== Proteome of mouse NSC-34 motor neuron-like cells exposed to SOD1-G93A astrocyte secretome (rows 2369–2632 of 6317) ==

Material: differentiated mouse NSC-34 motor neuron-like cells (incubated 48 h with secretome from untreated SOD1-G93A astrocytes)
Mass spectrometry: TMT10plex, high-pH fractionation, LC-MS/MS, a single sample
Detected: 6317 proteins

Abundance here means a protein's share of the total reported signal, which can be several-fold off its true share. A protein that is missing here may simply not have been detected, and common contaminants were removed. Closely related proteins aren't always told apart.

{"Rank": 2369, "Symbol": "AGFG1", "Protein id": "A0A087WNV1", "Amount (ppm)": 110}
{"Rank": 2370, "Symbol": "Cdkn2a", "Protein id": "P51480", "Amount (ppm)": 110}
{"Rank": 2371, "Symbol": "Hgh1", "Protein id": "Q8C3I8", "Amount (ppm)": 110}
{"Rank": 2372, "Symbol": "ARRB1", "Protein id": "J3QNU6", "Amount (ppm)": 110}
{"Rank": 2373, "Symbol": "Gabarapl2", "Protein id": "P60521", "Amount (ppm)": 110}
{"Rank": 2374, "Symbol": "Tnks1bp1", "Protein id": "P58871", "Amount (ppm)": 110}
{"Rank": 2375, "Symbol": "Ywhab", "Protein id": "Q9CQV8", "Amount (ppm)": 110}
{"Rank": 2376, "Symbol": "VPS29", "Protein id": "D3Z645", "Amount (ppm)": 110}
{"Rank": 2377, "Symbol": "Sf3b6", "Protein id": "P59708", "Amount (ppm)": 110}
{"Rank": 2378, "Symbol": "Aasdhppt", "Protein id": "Q9CQF6", "Amount (ppm)": 110}
{"Rank": 2379, "Symbol": "Coro2b", "Protein id": "Q8BH44", "Amount (ppm)": 110}
{"Rank": 2380, "Symbol": "Cdc42", "Protein id": "P60766", "Amount (ppm)": 110}
{"Rank": 2381, "Symbol": "Snupn", "Protein id": "Q80W37", "Amount (ppm)": 110}
{"Rank": 2382, "Symbol": "Phkb", "Protein id": "Q7TSH2", "Amount (ppm)": 110}
{"Rank": 2383, "Symbol": "GIT1", "Protein id": "Q5F258", "Amount (ppm)": 110}
{"Rank": 2384, "Symbol": "NELFCD", "Protein id": "Q3TW27", "Amount (ppm)": 110}
{"Rank": 2385, "Symbol": "Gss", "Protein id": "P51855", "Amount (ppm)": 110}
{"Rank": 2386, "Symbol": "Scly", "Protein id": "Q9JLI6", "Amount (ppm)": 110}
{"Rank": 2387, "Symbol": "Ears2", "Protein id": "Q9CXJ1", "Amount (ppm)": 110}
{"Rank": 2388, "Symbol": "Pycr3", "Protein id": "Q9DCC4", "Amount (ppm)": 110}
{"Rank": 2389, "Symbol": "BAZ2A", "Protein id": "E9Q374", "Amount (ppm)": 110}
{"Rank": 2390, "Symbol": "Eya3", "Protein id": "P97480", "Amount (ppm)": 110}
{"Rank": 2391, "Symbol": "Nifk", "Protein id": "Q91VE6", "Amount (ppm)": 110}
{"Rank": 2392, "Symbol": "PTPN13", "Protein id": "G5E8B1", "Amount (ppm)": 110}
{"Rank": 2393, "Symbol": "ITGAV", "Protein id": "A2AKI5", "Amount (ppm)": 110}
{"Rank": 2394, "Symbol": "Thoc6", "Protein id": "Q5U4D9", "Amount (ppm)": 110}
{"Rank": 2395, "Symbol": "MPP5", "Protein id": "B2RRY4", "Amount (ppm)": 110}
{"Rank": 2396, "Symbol": "Lonp2", "Protein id": "Q9DBN5", "Amount (ppm)": 110}
{"Rank": 2397, "Symbol": "Uvrag", "Protein id": "Q8K245", "Amount (ppm)": 110}
{"Rank": 2398, "Symbol": "PCDH1", "Protein id": "F7BJK1", "Amount (ppm)": 110}
{"Rank": 2399, "Symbol": "Plin3", "Protein id": "Q9DBG5", "Amount (ppm)": 110}
{"Rank": 2400, "Symbol": "Sort1", "Protein id": "Q6PHU5", "Amount (ppm)": 110}
{"Rank": 2401, "Symbol": "EFHD2", "Protein id": "Q8C845", "Amount (ppm)": 110}
{"Rank": 2402, "Symbol": "Hmmr", "Protein id": "Q00547", "Amount (ppm)": 110}
{"Rank": 2403, "Symbol": "GIGYF2", "Protein id": "G3UYG6", "Amount (ppm)": 110}
{"Rank": 2404, "Symbol": "Mien1", "Protein id": "Q9CQ86", "Amount (ppm)": 110}
{"Rank": 2405, "Symbol": "NFU1", "Protein id": "A0A0N4SUH8", "Amount (ppm)": 110}
{"Rank": 2406, "Symbol": "Hspb8", "Protein id": "Q9JK92", "Amount (ppm)": 110}
{"Rank": 2407, "Symbol": "Dop1b", "Protein id": "Q3UHQ6", "Amount (ppm)": 110}
{"Rank": 2408, "Symbol": "Actr1a", "Protein id": "P61164", "Amount (ppm)": 110}
{"Rank": 2409, "Symbol": "Rnf114", "Protein id": "Q9ET26", "Amount (ppm)": 110}
{"Rank": 2410, "Symbol": "Tubgcp3", "Protein id": "P58854", "Amount (ppm)": 110}
{"Rank": 2411, "Symbol": "Chmp1a", "Protein id": "Q921W0", "Amount (ppm)": 110}
{"Rank": 2412, "Symbol": "BAZ1A", "Protein id": "G3UWZ0", "Amount (ppm)": 110}
{"Rank": 2413, "Symbol": "ARFGAP1", "Protein id": "Q3TGS9", "Amount (ppm)": 110}
{"Rank": 2414, "Symbol": "Mrpl53", "Protein id": "Q9D1H8", "Amount (ppm)": 110}
{"Rank": 2415, "Symbol": "Hars2", "Protein id": "Q99KK9", "Amount (ppm)": 110}
{"Rank": 2416, "Symbol": "GTF2F2", "Protein id": "Q3UMJ4", "Amount (ppm)": 110}
{"Rank": 2417, "Symbol": "Prkra", "Protein id": "Q9WTX2", "Amount (ppm)": 110}
{"Rank": 2418, "Symbol": "GSK3B", "Protein id": "E9QAQ5", "Amount (ppm)": 110}
{"Rank": 2419, "Symbol": "REPS1", "Protein id": "D3Z2E3", "Amount (ppm)": 110}
{"Rank": 2420, "Symbol": "Plbd2", "Protein id": "Q3TCN2", "Amount (ppm)": 110}
{"Rank": 2421, "Symbol": "Dennd4c", "Protein id": "A6H8H2", "Amount (ppm)": 110}
{"Rank": 2422, "Symbol": "IKBKB", "Protein id": "A0A0R4J0T4", "Amount (ppm)": 110}
{"Rank": 2423, "Symbol": "CEP290", "Protein id": "E9Q9M0", "Amount (ppm)": 110}
{"Rank": 2424, "Symbol": "Ddx51", "Protein id": "Q6P9R1", "Amount (ppm)": 110}
{"Rank": 2425, "Symbol": "Rcn1", "Protein id": "Q05186", "Amount (ppm)": 110}
{"Rank": 2426, "Symbol": "Impact", "Protein id": "O55091", "Amount (ppm)": 110}
{"Rank": 2427, "Symbol": "PIKFYVE", "Protein id": "D3Z5N5", "Amount (ppm)": 110}
{"Rank": 2428, "Symbol": "SPR", "Protein id": "Q91XH5", "Amount (ppm)": 110}
{"Rank": 2429, "Symbol": "Ppp1r21", "Protein id": "Q3TDD9", "Amount (ppm)": 110}
{"Rank": 2430, "Symbol": "GLO1", "Protein id": "A5GZX3", "Amount (ppm)": 110}
{"Rank": 2431, "Symbol": "Mrpl44", "Protein id": "Q9CY73", "Amount (ppm)": 110}
{"Rank": 2432, "Symbol": "CHUK", "Protein id": "E9Q605", "Amount (ppm)": 110}
{"Rank": 2433, "Symbol": "Phf2", "Protein id": "Q9WTU0", "Amount (ppm)": 110}
{"Rank": 2434, "Symbol": "ADAM9", "Protein id": "A0A140LHU0", "Amount (ppm)": 110}
{"Rank": 2435, "Symbol": "Golph3", "Protein id": "Q9CRA5", "Amount (ppm)": 110}
{"Rank": 2436, "Symbol": "Rab5a", "Protein id": "Q9CQD1", "Amount (ppm)": 110}
{"Rank": 2437, "Symbol": "Tubb5", "Protein id": "P99024", "Amount (ppm)": 110}
{"Rank": 2438, "Symbol": "UBXN4", "Protein id": "A0A0R4J078", "Amount (ppm)": 110}
{"Rank": 2439, "Symbol": "Tgm2", "Protein id": "P21981", "Amount (ppm)": 110}
{"Rank": 2440, "Symbol": "Dock5", "Protein id": "B2RY04", "Amount (ppm)": 110}
{"Rank": 2441, "Symbol": "PICK1", "Protein id": "E9PUZ5", "Amount (ppm)": 110}
{"Rank": 2442, "Symbol": "Nelfb", "Protein id": "Q8C4Y3", "Amount (ppm)": 110}
{"Rank": 2443, "Symbol": "Pum1", "Protein id": "Q80U78", "Amount (ppm)": 110}
{"Rank": 2444, "Symbol": "AKT2", "Protein id": "Q3TY95", "Amount (ppm)": 110}
{"Rank": 2445, "Symbol": "Arvcf", "Protein id": "P98203", "Amount (ppm)": 110}
{"Rank": 2446, "Symbol": "MTA3", "Protein id": "E9Q794", "Amount (ppm)": 110}
{"Rank": 2447, "Symbol": "Ctc1", "Protein id": "Q5SUQ9", "Amount (ppm)": 110}
{"Rank": 2448, "Symbol": "Eppk1", "Protein id": "Q8R0W0", "Amount (ppm)": 110}
{"Rank": 2449, "Symbol": "Taco1", "Protein id": "Q8K0Z7", "Amount (ppm)": 110}
{"Rank": 2450, "Symbol": "Fkbp15", "Protein id": "Q6P9Q6", "Amount (ppm)": 110}
{"Rank": 2451, "Symbol": "MGAT5", "Protein id": "Q059T5", "Amount (ppm)": 110}
{"Rank": 2452, "Symbol": "GPX7", "Protein id": "Q3TNK3", "Amount (ppm)": 110}
{"Rank": 2453, "Symbol": "UAP1", "Protein id": "A0A0R4J085", "Amount (ppm)": 110}
{"Rank": 2454, "Symbol": "Tbl1x", "Protein id": "Q9QXE7", "Amount (ppm)": 110}
{"Rank": 2455, "Symbol": "SLC12A4", "Protein id": "F8WIJ0", "Amount (ppm)": 110}
{"Rank": 2456, "Symbol": "Glipr2", "Protein id": "Q9CYL5", "Amount (ppm)": 110}
{"Rank": 2457, "Symbol": "LEMD3", "Protein id": "D3YU56", "Amount (ppm)": 110}
{"Rank": 2458, "Symbol": "Aspscr1", "Protein id": "Q8VBT9", "Amount (ppm)": 110}
{"Rank": 2459, "Symbol": "Mrps25", "Protein id": "Q9D125", "Amount (ppm)": 110}
{"Rank": 2460, "Symbol": "Stambp", "Protein id": "Q9CQ26", "Amount (ppm)": 110}
{"Rank": 2461, "Symbol": "Lrrc14", "Protein id": "Q8VC16", "Amount (ppm)": 110}
{"Rank": 2462, "Symbol": "Acyp2", "Protein id": "P56375", "Amount (ppm)": 110}
{"Rank": 2463, "Symbol": "SCAF11", "Protein id": "E9PZM7", "Amount (ppm)": 110}
{"Rank": 2464, "Symbol": "Smap1", "Protein id": "Q91VZ6", "Amount (ppm)": 110}
{"Rank": 2465, "Symbol": "Iscu", "Protein id": "Q9D7P6", "Amount (ppm)": 110}
{"Rank": 2466, "Symbol": "Camk1d", "Protein id": "Q8BW96", "Amount (ppm)": 110}
{"Rank": 2467, "Symbol": "LANCL2", "Protein id": "F6RJV6", "Amount (ppm)": 110}
{"Rank": 2468, "Symbol": "Map1lc3b", "Protein id": "Q9CQV6", "Amount (ppm)": 110}
{"Rank": 2469, "Symbol": "GOLIM4", "Protein id": "D3YVW2", "Amount (ppm)": 110}
{"Rank": 2470, "Symbol": "CHERP", "Protein id": "G5E8I8", "Amount (ppm)": 110}
{"Rank": 2471, "Symbol": "Ndufb10", "Protein id": "Q9DCS9", "Amount (ppm)": 110}
{"Rank": 2472, "Symbol": "Fkbp2", "Protein id": "P45878", "Amount (ppm)": 110}
{"Rank": 2473, "Symbol": "TRA2A", "Protein id": "A0A0N4SVC2", "Amount (ppm)": 110}
{"Rank": 2474, "Symbol": "RHOA", "Protein id": "Q4VAE6", "Amount (ppm)": 110}
{"Rank": 2475, "Symbol": "Rraga", "Protein id": "Q80X95", "Amount (ppm)": 110}
{"Rank": 2476, "Symbol": "ELOVL5", "Protein id": "D3Z136", "Amount (ppm)": 110}
{"Rank": 2477, "Symbol": "Twf1", "Protein id": "Q91YR1", "Amount (ppm)": 110}
{"Rank": 2478, "Symbol": "EHD4", "Protein id": "Q3TM70", "Amount (ppm)": 110}
{"Rank": 2479, "Symbol": "FASTKD5", "Protein id": "A0A0R4J291", "Amount (ppm)": 110}
{"Rank": 2480, "Symbol": "Hltf", "Protein id": "Q6PCN7", "Amount (ppm)": 110}
{"Rank": 2481, "Symbol": "Snrpf", "Protein id": "P62307", "Amount (ppm)": 110}
{"Rank": 2482, "Symbol": "TOP3B", "Protein id": "Q3UJF5", "Amount (ppm)": 110}
{"Rank": 2483, "Symbol": "PIK3C2A", "Protein id": "F8VPL2", "Amount (ppm)": 110}
{"Rank": 2484, "Symbol": "Capns1", "Protein id": "O88456", "Amount (ppm)": 110}
{"Rank": 2485, "Symbol": "Sh3bgrl", "Protein id": "Q9JJU8", "Amount (ppm)": 110}
{"Rank": 2486, "Symbol": "EIF2B1", "Protein id": "Q3UZR8", "Amount (ppm)": 110}
{"Rank": 2487, "Symbol": "LIAS", "Protein id": "D3Z6I3", "Amount (ppm)": 110}
{"Rank": 2488, "Symbol": "Tdg", "Protein id": "P56581", "Amount (ppm)": 110}
{"Rank": 2489, "Symbol": "PCYT2", "Protein id": "A2ABY3", "Amount (ppm)": 110}
{"Rank": 2490, "Symbol": "Arpin", "Protein id": "Q9D0A3", "Amount (ppm)": 110}
{"Rank": 2491, "Symbol": "Asrgl1", "Protein id": "Q8C0M9", "Amount (ppm)": 110}
{"Rank": 2492, "Symbol": "Tomm34", "Protein id": "Q9CYG7", "Amount (ppm)": 110}
{"Rank": 2493, "Symbol": "Cmss1", "Protein id": "Q9CZT6", "Amount (ppm)": 110}
{"Rank": 2494, "Symbol": "Rcl1", "Protein id": "Q9JJT0", "Amount (ppm)": 110}
{"Rank": 2495, "Symbol": "Arhgap10", "Protein id": "Q6Y5D8", "Amount (ppm)": 110}
{"Rank": 2496, "Symbol": "Prmt3", "Protein id": "Q922H1", "Amount (ppm)": 110}
{"Rank": 2497, "Symbol": "Oxa1l", "Protein id": "Q8BGA9", "Amount (ppm)": 110}
{"Rank": 2498, "Symbol": "Morf4l2", "Protein id": "Q9R0Q4", "Amount (ppm)": 110}
{"Rank": 2499, "Symbol": "Actr10", "Protein id": "Q9QZB7", "Amount (ppm)": 110}
{"Rank": 2500, "Symbol": "UXS1", "Protein id": "D3YUF9", "Amount (ppm)": 110}
{"Rank": 2501, "Symbol": "Nufip2", "Protein id": "Q5F2E7", "Amount (ppm)": 110}
{"Rank": 2502, "Symbol": "JAK1", "Protein id": "B1ASP2", "Amount (ppm)": 110}
{"Rank": 2503, "Symbol": "SEPT10", "Protein id": "A0A0R4J233", "Amount (ppm)": 110}
{"Rank": 2504, "Symbol": "Abca3", "Protein id": "Q8R420", "Amount (ppm)": 110}
{"Rank": 2505, "Symbol": "Brap", "Protein id": "Q99MP8", "Amount (ppm)": 110}
{"Rank": 2506, "Symbol": "CCDC25", "Protein id": "A0PK78", "Amount (ppm)": 110}
{"Rank": 2507, "Symbol": "MOB4", "Protein id": "E0CXA9", "Amount (ppm)": 110}
{"Rank": 2508, "Symbol": "Rab24", "Protein id": "P35290", "Amount (ppm)": 110}
{"Rank": 2509, "Symbol": "Mtmr9", "Protein id": "Q9Z2D0", "Amount (ppm)": 110}
{"Rank": 2510, "Symbol": "Mrps6", "Protein id": "P58064", "Amount (ppm)": 110}
{"Rank": 2511, "Symbol": "Orc3", "Protein id": "Q9JK30", "Amount (ppm)": 110}
{"Rank": 2512, "Symbol": "Arhgef12", "Protein id": "Q8R4H2", "Amount (ppm)": 110}
{"Rank": 2513, "Symbol": "Ublcp1", "Protein id": "Q8BGR9", "Amount (ppm)": 110}
{"Rank": 2514, "Symbol": "Plk1", "Protein id": "Q07832", "Amount (ppm)": 110}
{"Rank": 2515, "Symbol": "Cbr3", "Protein id": "Q8K354", "Amount (ppm)": 110}
{"Rank": 2516, "Symbol": "RAB35", "Protein id": "Q3U0T9", "Amount (ppm)": 110}
{"Rank": 2517, "Symbol": "Ptbp3", "Protein id": "Q8BHD7", "Amount (ppm)": 110}
{"Rank": 2518, "Symbol": "OFD1", "Protein id": "A2AEG2", "Amount (ppm)": 110}
{"Rank": 2519, "Symbol": "GCDH", "Protein id": "A0A0A0MQ68", "Amount (ppm)": 110}
{"Rank": 2520, "Symbol": "Ythdc2", "Protein id": "B2RR83", "Amount (ppm)": 110}
{"Rank": 2521, "Symbol": "Abcd1", "Protein id": "P48410", "Amount (ppm)": 110}
{"Rank": 2522, "Symbol": "PRC1", "Protein id": "G3UW86", "Amount (ppm)": 110}
{"Rank": 2523, "Symbol": "Gstz1", "Protein id": "Q9WVL0", "Amount (ppm)": 110}
{"Rank": 2524, "Symbol": "Rbm45", "Protein id": "Q8BHN5", "Amount (ppm)": 110}
{"Rank": 2525, "Symbol": "Abhd12", "Protein id": "Q99LR1", "Amount (ppm)": 110}
{"Rank": 2526, "Symbol": "Srp14", "Protein id": "P16254", "Amount (ppm)": 110}
{"Rank": 2527, "Symbol": "Elavl3", "Protein id": "Q60900", "Amount (ppm)": 110}
{"Rank": 2528, "Symbol": "Noc3l", "Protein id": "Q8VI84", "Amount (ppm)": 110}
{"Rank": 2529, "Symbol": "DDX24", "Protein id": "F8WJA0", "Amount (ppm)": 110}
{"Rank": 2530, "Symbol": "DAZAP1", "Protein id": "Q3UGB5", "Amount (ppm)": 110}
{"Rank": 2531, "Symbol": "Rbm12b2", "Protein id": "Q66JV4", "Amount (ppm)": 100}
{"Rank": 2532, "Symbol": "TPD52L2", "Protein id": "A2AUD5", "Amount (ppm)": 100}
{"Rank": 2533, "Symbol": "Ppp2r5b", "Protein id": "Q6PD28", "Amount (ppm)": 100}
{"Rank": 2534, "Symbol": "Acsf3", "Protein id": "Q3URE1", "Amount (ppm)": 100}
{"Rank": 2535, "Symbol": "Uap1l1", "Protein id": "Q3TW96", "Amount (ppm)": 100}
{"Rank": 2536, "Symbol": "Ercc3", "Protein id": "P49135", "Amount (ppm)": 100}
{"Rank": 2537, "Symbol": "Raver1", "Protein id": "Q9CW46", "Amount (ppm)": 100}
{"Rank": 2538, "Symbol": "Herc4", "Protein id": "Q6PAV2", "Amount (ppm)": 100}
{"Rank": 2539, "Symbol": "Mmgt1", "Protein id": "Q8K273", "Amount (ppm)": 100}
{"Rank": 2540, "Symbol": "Map2k4", "Protein id": "P47809", "Amount (ppm)": 100}
{"Rank": 2541, "Symbol": "Rnf2", "Protein id": "Q9CQJ4", "Amount (ppm)": 100}
{"Rank": 2542, "Symbol": "Nudcd3", "Protein id": "Q8R1N4", "Amount (ppm)": 100}
{"Rank": 2543, "Symbol": "Psmb4", "Protein id": "P99026", "Amount (ppm)": 100}
{"Rank": 2544, "Symbol": "Kif2c", "Protein id": "Q922S8", "Amount (ppm)": 100}
{"Rank": 2545, "Symbol": "Bcat2", "Protein id": "O35855", "Amount (ppm)": 100}
{"Rank": 2546, "Symbol": "Mrpl58", "Protein id": "Q8R035", "Amount (ppm)": 100}
{"Rank": 2547, "Symbol": "Idi1", "Protein id": "P58044", "Amount (ppm)": 100}
{"Rank": 2548, "Symbol": "Tmem106b", "Protein id": "Q80X71", "Amount (ppm)": 100}
{"Rank": 2549, "Symbol": "Nme7", "Protein id": "Q9QXL8", "Amount (ppm)": 100}
{"Rank": 2550, "Symbol": "Ciao3", "Protein id": "Q7TMW6", "Amount (ppm)": 100}
{"Rank": 2551, "Symbol": "PSMD7", "Protein id": "A1L3B8", "Amount (ppm)": 100}
{"Rank": 2552, "Symbol": "Lemd2", "Protein id": "Q6DVA0", "Amount (ppm)": 100}
{"Rank": 2553, "Symbol": "MLF2", "Protein id": "Q3UNV7", "Amount (ppm)": 100}
{"Rank": 2554, "Symbol": "Sorcs2", "Protein id": "Q9EPR5", "Amount (ppm)": 100}
{"Rank": 2555, "Symbol": "Rps12", "Protein id": "P63323", "Amount (ppm)": 100}
{"Rank": 2556, "Symbol": "Lig4", "Protein id": "Q8BTF7", "Amount (ppm)": 100}
{"Rank": 2557, "Symbol": "Ndufa5", "Protein id": "Q9CPP6", "Amount (ppm)": 100}
{"Rank": 2558, "Symbol": "Acot9", "Protein id": "Q9R0X4", "Amount (ppm)": 100}
{"Rank": 2559, "Symbol": "Hsd17b11", "Protein id": "Q9EQ06", "Amount (ppm)": 100}
{"Rank": 2560, "Symbol": "Cttnbp2nl", "Protein id": "Q99LJ0", "Amount (ppm)": 100}
{"Rank": 2561, "Symbol": "LIMS1", "Protein id": "A0A0R4J005", "Amount (ppm)": 100}
{"Rank": 2562, "Symbol": "Wdr41", "Protein id": "Q3UDP0", "Amount (ppm)": 100}
{"Rank": 2563, "Symbol": "MTRR", "Protein id": "A0A0R4J0G9", "Amount (ppm)": 100}
{"Rank": 2564, "Symbol": "Spast", "Protein id": "Q9QYY8", "Amount (ppm)": 100}
{"Rank": 2565, "Symbol": "RTN1", "Protein id": "Q4FJL2", "Amount (ppm)": 100}
{"Rank": 2566, "Symbol": "ARID1B", "Protein id": "E9Q4N6", "Amount (ppm)": 100}
{"Rank": 2567, "Symbol": "COPS6", "Protein id": "D3Z0F5", "Amount (ppm)": 100}
{"Rank": 2568, "Symbol": "Fhip2a", "Protein id": "Q8CDM8", "Amount (ppm)": 100}
{"Rank": 2569, "Symbol": "Cnot3", "Protein id": "Q8K0V4", "Amount (ppm)": 100}
{"Rank": 2570, "Symbol": "Eif3k", "Protein id": "Q9DBZ5", "Amount (ppm)": 100}
{"Rank": 2571, "Symbol": "Lpcat1", "Protein id": "Q3TFD2", "Amount (ppm)": 100}
{"Rank": 2572, "Symbol": "Wdr7", "Protein id": "Q920I9", "Amount (ppm)": 100}
{"Rank": 2573, "Symbol": "Epn1", "Protein id": "Q80VP1", "Amount (ppm)": 100}
{"Rank": 2574, "Symbol": "Qtrt2", "Protein id": "B8ZXI1", "Amount (ppm)": 100}
{"Rank": 2575, "Symbol": "Smyd5", "Protein id": "Q3TYX3", "Amount (ppm)": 100}
{"Rank": 2576, "Symbol": "Exoc7", "Protein id": "O35250", "Amount (ppm)": 100}
{"Rank": 2577, "Symbol": "Rtn3", "Protein id": "Q9ES97", "Amount (ppm)": 100}
{"Rank": 2578, "Symbol": "Pex11b", "Protein id": "Q9Z210", "Amount (ppm)": 100}
{"Rank": 2579, "Symbol": "Tmod2", "Protein id": "Q9JKK7", "Amount (ppm)": 100}
{"Rank": 2580, "Symbol": "STAU1", "Protein id": "A2A5S3", "Amount (ppm)": 100}
{"Rank": 2581, "Symbol": "Dpp8", "Protein id": "Q80YA7", "Amount (ppm)": 100}
{"Rank": 2582, "Symbol": "Fbxo38", "Protein id": "Q8BMI0", "Amount (ppm)": 100}
{"Rank": 2583, "Symbol": "SURF4", "Protein id": "Q545Q2", "Amount (ppm)": 100}
{"Rank": 2584, "Symbol": "Cstb", "Protein id": "Q62426", "Amount (ppm)": 100}
{"Rank": 2585, "Symbol": "Ncdn", "Protein id": "Q9Z0E0", "Amount (ppm)": 100}
{"Rank": 2586, "Symbol": "Ripk1", "Protein id": "Q60855", "Amount (ppm)": 100}
{"Rank": 2587, "Symbol": "Chmp7", "Protein id": "Q8R1T1", "Amount (ppm)": 100}
{"Rank": 2588, "Symbol": "Opa3", "Protein id": "Q505D7", "Amount (ppm)": 100}
{"Rank": 2589, "Symbol": "Cog5", "Protein id": "Q8C0L8", "Amount (ppm)": 100}
{"Rank": 2590, "Symbol": "Tubg1", "Protein id": "P83887", "Amount (ppm)": 100}
{"Rank": 2591, "Symbol": "PSMG1", "Protein id": "D3Z795", "Amount (ppm)": 100}
{"Rank": 2592, "Symbol": "Sec14l1", "Protein id": "A8Y5H7", "Amount (ppm)": 100}
{"Rank": 2593, "Symbol": "JMJD1C", "Protein id": "A0A0A0MQ98", "Amount (ppm)": 100}
{"Rank": 2594, "Symbol": "Prim2", "Protein id": "P33610", "Amount (ppm)": 100}
{"Rank": 2595, "Symbol": "Vrk1", "Protein id": "Q80X41", "Amount (ppm)": 100}
{"Rank": 2596, "Symbol": "Dars2", "Protein id": "Q8BIP0", "Amount (ppm)": 100}
{"Rank": 2597, "Symbol": "Spryd7", "Protein id": "Q3TFQ1", "Amount (ppm)": 100}
{"Rank": 2598, "Symbol": "Pola2", "Protein id": "P33611", "Amount (ppm)": 100}
{"Rank": 2599, "Symbol": "Aldh6a1", "Protein id": "Q9EQ20", "Amount (ppm)": 100}
{"Rank": 2600, "Symbol": "Mrpl41", "Protein id": "Q9CQN7", "Amount (ppm)": 100}
{"Rank": 2601, "Symbol": "Ubxn1", "Protein id": "Q922Y1", "Amount (ppm)": 100}
{"Rank": 2602, "Symbol": "Casp7", "Protein id": "P97864", "Amount (ppm)": 100}
{"Rank": 2603, "Symbol": "Fbxo10", "Protein id": "Q7TQF2", "Amount (ppm)": 100}
{"Rank": 2604, "Symbol": "POLRMT", "Protein id": "E9PWD9", "Amount (ppm)": 100}
{"Rank": 2605, "Symbol": "BLM", "Protein id": "E9PZ97", "Amount (ppm)": 100}
{"Rank": 2606, "Symbol": "SLC1A5", "Protein id": "Q9ESU7", "Amount (ppm)": 100}
{"Rank": 2607, "Symbol": "Dnaaf5", "Protein id": "B9EJR8", "Amount (ppm)": 100}
{"Rank": 2608, "Symbol": "Sh3bgrl3", "Protein id": "Q91VW3", "Amount (ppm)": 100}
{"Rank": 2609, "Symbol": "Oplah", "Protein id": "Q8K010", "Amount (ppm)": 100}
{"Rank": 2610, "Symbol": "Hace1", "Protein id": "Q3U0D9", "Amount (ppm)": 100}
{"Rank": 2611, "Symbol": "Pi4k2a", "Protein id": "Q2TBE6", "Amount (ppm)": 100}
{"Rank": 2612, "Symbol": "Clptm1", "Protein id": "Q8VBZ3", "Amount (ppm)": 100}
{"Rank": 2613, "Symbol": "Esyt2", "Protein id": "Q3TZZ7", "Amount (ppm)": 100}
{"Rank": 2614, "Symbol": "Slc7a1", "Protein id": "Q09143", "Amount (ppm)": 100}
{"Rank": 2615, "Symbol": "Ccdc22", "Protein id": "Q9JIG7", "Amount (ppm)": 100}
{"Rank": 2616, "Symbol": "Glb1", "Protein id": "P23780", "Amount (ppm)": 100}
{"Rank": 2617, "Symbol": "PXN", "Protein id": "F8VQ28", "Amount (ppm)": 100}
{"Rank": 2618, "Symbol": "MAGED2", "Protein id": "Q9ER67", "Amount (ppm)": 100}
{"Rank": 2619, "Symbol": "MRPL40", "Protein id": "D3Z7C0", "Amount (ppm)": 100}
{"Rank": 2620, "Symbol": "Lmf1", "Protein id": "Q3U3R4", "Amount (ppm)": 100}
{"Rank": 2621, "Symbol": "Gabpa", "Protein id": "Q00422", "Amount (ppm)": 100}
{"Rank": 2622, "Symbol": "Ccz1", "Protein id": "Q8C1Y8", "Amount (ppm)": 100}
{"Rank": 2623, "Symbol": "ARHGEF1", "Protein id": "E9PUF7", "Amount (ppm)": 100}
{"Rank": 2624, "Symbol": "Syn1", "Protein id": "O88935", "Amount (ppm)": 100}
{"Rank": 2625, "Symbol": "Cab39l", "Protein id": "Q9DB16", "Amount (ppm)": 100}
{"Rank": 2626, "Symbol": "SPECC1L", "Protein id": "A0A0R4J0J8", "Amount (ppm)": 100}
{"Rank": 2627, "Symbol": "Rtraf", "Protein id": "Q4VA29", "Amount (ppm)": 99}
{"Rank": 2628, "Symbol": "Wwc1", "Protein id": "Q5SXA9", "Amount (ppm)": 99}
{"Rank": 2629, "Symbol": "Ado", "Protein id": "Q6PDY2", "Amount (ppm)": 99}
{"Rank": 2630, "Symbol": "Ndufs3", "Protein id": "Q9DCT2", "Amount (ppm)": 99}
{"Rank": 2631, "Symbol": "RALGAPB", "Protein id": "F8WHN4", "Amount (ppm)": 99}
{"Rank": 2632, "Symbol": "Gnb1", "Protein id": "P62874", "Amount (ppm)": 99}